Mus musculus Rrp8 Ribosomal RNA-processing protein 8 [Q9DB85]

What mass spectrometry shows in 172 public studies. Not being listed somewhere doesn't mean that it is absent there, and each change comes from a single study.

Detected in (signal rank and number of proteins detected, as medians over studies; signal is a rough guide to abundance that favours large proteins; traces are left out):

- spermatocytes  rank 1100 of 7000 (1 study)
- J774A.1 cells  rank 1200 of 5900 (1 study)
- BMA3.1A7 cells  rank 1500 of 5500 (1 study)
- B16-F10 cells  rank 1900 of 7400 (1 study)
- muscle stem cells  rank 1700 of 5900 (2 studies, 430 to 3000)
- N9 microglia  rank 1900 of 6300 (1 study)
- activated CD4+ T cells  rank 1700 of 4600 (2 studies, 1400 to 2100)
- Neuro-2a cells  rank 2200 of 6900 (3 studies, 720 to 2200)
- LM3 cells  rank 2000 of 5800 (1 study)
- ovary  rank 2300 of 7900 (1 study)
- MH22a cells  rank 2100 of 6300 (1 study)
- C2C12 cells  rank 2300 of 7200 (1 study)
- NSC-34 cells  rank 2300 of 6300 (1 study)
- MEF cells  rank 2000 of 5100 (1 study)
- CD8+ T cells  rank 2300 of 6700 (11 studies, middle half 2100 to 2600)
- RAW264.7 cells  rank 2200 of 5700 (2 studies, 1600 to 2900)
- lymph node T cells  rank 2500 of 7000 (1 study)
- blastocyst  rank 2100 of 5200 (2 studies, 2000 to 2200)
- kidney medullary cells  rank 1900 of 4200 (1 study)
- activated B cells  rank 2700 of 7800 (2 studies, 1900 to 3600)
- LLC cells  rank 2300 of 5500 (1 study)
- IMG microglial cells  rank 2700 of 7700 (2 studies, 2300 to 3200)
- B cells  rank 2500 of 6000 (3 studies, 1800 to 3000)
- spermatogonia  rank 2500 of 5900 (2 studies, 1900 to 3100)
- preCFU-E bone marrow progenitors  rank 2200 of 4400 (1 study)
- Th17 cells  rank 2600 of 6000 (1 study)
- RAW264.7 cells (Mus musculus with Streptococcus suis)  rank 1800 of 2800 (1 study)
- bone marrow inflammatory monocytes  rank 2700 of 6700 (1 study)
- immortalized bone marrow-derived macrophages  rank 2400 of 5100 (3 studies, 1600 to 2900)
- hepatoma cells  rank 3100 of 8600 (1 study)
- primary myoblasts  rank 2400 of 5000 (2 studies, 2200 to 2600)
- naive CD8+ T cells  rank 2400 of 4700 (2 studies, 2100 to 2600)
- posterior presomitic mesoderm  rank 3000 of 7400 (1 study)
- Th2 cells  rank 2900 of 7100 (1 study)
- retinal progenitor cells  rank 2400 of 4700 (1 study)
- embryonic fibroblasts  rank 2900 of 6700 (11 studies, middle half 2700 to 3100)
- somites  rank 3100 of 7500 (1 study)
- anterior presomitic mesoderm  rank 3100 of 7500 (1 study)
- Ba/F3 cells  rank 2700 of 5700 (1 study)
- CD4+ T cells  rank 3000 of 7100 (5 studies, 2200 to 3800)
- E0771 cells  rank 2800 of 6000 (1 study)
- cortical astrocytes  rank 2900 of 6500 (1 study)
- BV-2 cells  rank 2900 of 6200 (3 studies, 2400 to 4200)
- pluripotent stem cells  rank 3100 of 7000 (1 study)
- cytotoxic T cells  rank 3000 of 6600 (5 studies, 2600 to 3600)
- small cell lung cancer cells  rank 2800 of 5700 (1 study)
- naive CD4+ T cells  rank 2400 of 4200 (2 studies, 2200 to 2600)
- embryonic stem cells  rank 2600 of 5000 (17 studies, middle half 1600 to 3100)
- NIH-3T3 cells  rank 3000 of 6200 (4 studies, 1900 to 3500)
- fibroblasts  rank 3000 of 6400 (2 studies, 2600 to 3400)
- spleen B cells  rank 2900 of 5900 (2 studies, 2800 to 3000)
- tenocytes  rank 3000 of 6200 (1 study)
- CGR8 cells  rank 3000 of 6000 (1 study)
- preMegE bone marrow progenitors  rank 2500 of 4200 (1 study)
- spinal cord neural stem cells  rank 2800 of 5400 (1 study)
- T cells  rank 3200 of 6800 (2 studies, 3000 to 3400)
- lung adenocarcinoma cells  rank 2900 of 5500 (1 study)
- γδT17 cells  rank 3100 of 6100 (1 study)
- Hepa 1-6 cells  rank 3100 of 6100 (2 studies, 2500 to 3700)
- mIMCD-3 cells  rank 2900 of 5100 (2 studies, 2300 to 3400)
- ML-1 cells  rank 3400 of 7000 (1 study)
- marginal zone B cells  rank 2800 of 4900 (1 study)
- splenic marginal zone B cells  rank 2800 of 4900 (1 study)
- bone marrow monocytes  rank 2600 of 4100 (1 study)
- embryo  rank 3100 of 5700 (1 study)
- bone marrow pro/pre-B cells  rank 2700 of 4200 (1 study)
- MutuDC cells  rank 3400 of 6400 (1 study)
- thymus  rank 3900 of 7900 (2 studies, 3500 to 4200)
- colon epithelial cells  rank 3400 of 6200 (2 studies, 2700 to 4100)
- neural stem cells  rank 3400 of 6000 (2 studies, 2000 to 4800)
- MIN6 cells  rank 4000 of 8300 (1 study)
- skeletal muscle  rank 3500 of 6200 (2 studies, 1900 to 5000)
- immortalized macrophages  rank 3100 of 4900 (1 study)
- paw skin  rank 3700 of 6900 (2 studies)
- spinal cord stem cell cultures  rank 3900 of 7700 (1 study)
- colon epithelium (Mus musculus with Citrobacter rodentium)  rank 3600 of 6300 (1 study)
- intestinal epithelial cells  rank 3900 of 7300 (1 study)
- hepatocytes  rank 3800 of 7100 (2 studies, 3700 to 4000)
- head  rank 3500 of 5800 (1 study)
- kidney  rank 3800 of 6800 (1 study)
- mast cells  rank 3700 of 6600 (1 study)
- microglia  rank 3900 of 7000 (3 studies, 900 to 4800)
- bone marrow-derived macrophages  rank 3900 of 7000 (4 studies, 2700 to 5600)
- glomerulus  rank 3700 of 6300 (3 studies, 3700 to 5200)
- activated splenocytes  rank 3400 of 5000 (1 study)
- glomeruli  rank 4800 of 9700 (1 study)
- AML cells  rank 3700 of 5600 (1 study)
- blood progenitor cells  rank 4500 of 8300 (1 study)
- gastruloids  rank 3700 of 5500 (1 study)
- spleen  rank 4500 of 8100 (3 studies, 2400 to 4900)
- cancer-associated fibroblasts  rank 3700 of 5500 (1 study)
- bEnd.3 cells  rank 3700 of 5600 (1 study)
- blood myeloid cells  rank 3900 of 6000 (1 study)
- round spermatids  rank 4200 of 7000 (1 study)
- B16 cells  rank 3900 of 5600 (1 study)
- embryo head  rank 4500 of 7400 (1 study)
- pancreas  rank 5100 of 7900 (1 study)
- spinal cord macrophages  rank 5400 of 8400 (1 study)
- testis  rank 6000 of 8600 (1 study)

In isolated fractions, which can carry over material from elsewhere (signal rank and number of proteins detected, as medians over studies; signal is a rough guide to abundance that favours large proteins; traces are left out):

- C2C12 cells, nucleus  rank 470 of 5800 (1 study)
- pluripotent stem cells, chromatin  rank 510 of 5600 (1 study)
- retina outer nuclear layer, outer nuclear layer  rank 420 of 3200 (1 study)
- embryonic stem cells, chromatin  rank 510 of 3700 (4 studies, 230 to 960)
- embryonic stem cells, nucleus  rank 970 of 6700 (1 study)

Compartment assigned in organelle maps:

- nucleus, non-chromatin  E14TG2a cells

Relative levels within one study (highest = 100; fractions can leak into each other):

- blastocyst 100, morula 31, late 1-cell embryo 27, 8-cell embryo 19, down to late 2-cell embryo 5
- microglia 100, BV-2 cells 82, cultured microglia 18
- fractions of neural stem cells: nucleus 100, whole 50, cytosol 17

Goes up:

- DSS colitis day 80 vs healthy, in decellularized extracellular matrix of colon from mice: 2.4× (n=5)
- wild-type C. rodentium-attached cells (6 dpi) vs uninfected, in EpCAM+ colonic epithelial cells sorted from distal colon of C57BL/6 mice: 1.5× (n=3)
- CRM12 C. rodentium-attached cells (6 dpi) vs uninfected, in EpCAM+ colonic epithelial cells sorted from distal colon of C57BL/6 mice: 1.5× (n=3)
- CYLD-deficient vs wild-type, day 4 of reprogramming, in mouse embryonic fibroblasts and early iPSC colonies during reprogramming with Yamanaka factors: 1.6× (n=3)
- CHIR99021 only (PD0325901 withdrawn) for 1 day vs 2iL, in mouse E14Tg2a embryonic stem cells: 1.7× (n=3)
- CHIR99021 only (PD0325901 withdrawn) for 3 days vs 2iL, in mouse E14Tg2a embryonic stem cells: 1.8× (n=3)
- LPS (24 h) vs untreated, in immortalized mouse macrophages (wild type): 1.7× (n=3)
- LPS (24 h) vs untreated, in MARCKS knockout cells, in immortalized mouse macrophages with CRISPR MARCKS knockout: 1.8× (n=3)
- wild-type Citrobacter rodentium infection vs uninfected, in intestinal epithelial cells isolated from the colon of mice: 2.2× (n=2)
- liver-specific Lonp1 knockout vs wild type, in liver of mice: 2× (n=3)

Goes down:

- rapamycin vs no rapamycin, both with anti-IgM + anti-CD40 + IL-4, in primary B cells from mouse lymph nodes, activated in culture: 1.8× (n=3)
- 4 weeks vs 1 week of age, in brain of C57BL/6J mice: 1.8× (n=9)
- C. rodentium-attached vs non-attached cells, wild-type infection at 6 dpi, in EpCAM+ colonic epithelial cells sorted from distal colon of C57BL/6 mice: 1.6× (n=3)
- C. rodentium-attached vs non-attached cells, CRM12 infection at 6 dpi, in EpCAM+ colonic epithelial cells sorted from distal colon of C57BL/6 mice: 1.3× (n=3)
- epiblast-like stem cells (72 h) vs 2iL ground state, in mouse E14Tg2a embryonic stem cells: 1.5× (n=3)
- 2i + LIF medium vs serum + LIF medium, in chromatin purified by SPACE from 46C mouse embryonic stem cells: 2.1× (n=2)
- differentiated enterocyte-like state (Wnt inhibition with IWP-2) vs crypt-like state (Wnt stimulation with CHIR99021), in mini-gut organoids grown from mouse Lgr5+ intestinal stem cells in Matrigel: 2.5× (n=3)
- differentiated (Wnt inhibition, IWP-2) vs crypt-like (Wnt stimulation, CHIR99021), in mini-gut organoids grown in Matrigel from mouse Lgr5+ intestinal stem cells: 2.5× (n=3)
- 4 weeks vs 1 week of age, in kidney of C57BL/6J mice: 1.9× (n=10)
- IgE and IL-4 vs untreated, in cultured primary mouse mast cells: 1.9× (n=4)
- IgE, IL-4 and IL-33 vs untreated, in cultured primary mouse mast cells: 1.9× (n=4)
- tirapazamine-resistant subline (kept in 5 µM tirapazamine) vs parental line, in mouse MH22a hepatoma cells: 1.4× (n=3)
- valinomycin with oleic acid vs valinomycin alone, in mouse NIH-3T3 fibroblasts: 1.8× (n=3)
- round spermatids vs late diplotene spermatocytes, in sorted male germ cells from mouse testis: 11× (n=3)
- zygotene vs leptotene spermatocytes, in sorted male germ cells from mouse testis: 1.6× (n=3)

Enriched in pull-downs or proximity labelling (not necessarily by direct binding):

- FUS pull-down vs control pull-down, in affinity pull-downs from cultured mouse cells: 6× (n=4)
- Mta2-GFP pull-down vs untagged control pull-down, both after Mbd3 deletion, in anti-GFP pull-downs from nuclear extracts of mouse E14 embryonic stem cells: quantified only in Mta2 bait Mbd3 deleted (n=3, technical repeats)
- UV-crosslinked vs non-crosslinked oligo-dT pull-down, hypoxia, in oligo-dT pull-downs of mRNA-bound proteins from mouse mIMCD-3 cells: quantified only in hypoxia crosslinked (n=3)
- EED pull-down from wild-type vs Eed knockout cells, in anti-EED pull-downs from mouse trophoblast stem cells: 2.8× (n=3)

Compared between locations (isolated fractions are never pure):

- nucleus vs whole cell input, in mouse neural stem cells: 2× higher (n=4)
- nucleus vs cytosol, in mouse neural stem cells: 6× higher (n=4)
- pDC vs cDC2, in Mus musculus: 1.6× lower (n=4)
- outer nuclear layer vs photoreceptor segments, in control mice, in Mus musculus: 9.6× higher (n=6)

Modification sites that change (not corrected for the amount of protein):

- S105 phosphorylation (Q9DB85): JAK2 V617F vs wild-type JAK2, both untreated, in mouse Ba/F3 pro-B cells expressing JAK2: quantified only in WT untreated (n=4)
- S105 phosphorylation (Q9DB85): MEK inhibitor vs DMSO, in mouse Ba/F3 pro-B cells expressing JAK2 V617F: quantified only in MEK inhibitor (n=4)
- S172 phosphorylation (Q9DB85): quizartinib (24 h) vs untreated, in mouse Ba/F3 cells expressing FLT3-ITD with the insertion in the juxtamembrane domain: 1.7× lower (n=4)
- S58 phosphorylation (Q9DB85): EPO vs untreated, wild-type JAK2, in mouse Ba/F3 pro-B cells expressing JAK2: 1.6× higher (n=4)
- S62 and/or S64 phosphorylation (Q9DB85): 32 °C vs 37 °C, both in 350 mOsm/l medium, in quiescent primary lung fibroblasts from mice, grown to confluence in culture: 1.4× higher (n=2)